# VITISV_038955 dihydropyrimidine dehydrogenase (NADP(+)), Vitis vinifera

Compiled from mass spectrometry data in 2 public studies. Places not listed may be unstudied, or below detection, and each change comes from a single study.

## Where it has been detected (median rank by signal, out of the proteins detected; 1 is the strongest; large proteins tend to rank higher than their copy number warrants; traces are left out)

* berry skin (Vitis vinifera with Vitis berlandieri with Vitis riparia)  no. 360 of 1000 (1 study)
* berry skin (Vitis vinifera with Vitis labrusca)  no. 380 of 820 (1 study)
* berry skin  no. 430 of 1000 (1 study)
* young leaf  no. 780 of 2400 (1 study)
* young leaf (Vitis vinifera with Grapevine red blotch virus)  no. 810 of 2400 (1 study)
* leaf (Vitis vinifera with Grapevine red blotch virus)  no. 930 of 3000 (1 study)
* leaf  no. 950 of 2900 (1 study)
* leaf petiole (Vitis vinifera with Grapevine red blotch virus)  no. 2000 of 4000 (1 study)
* leaf petiole  no. 2200 of 3900 (1 study)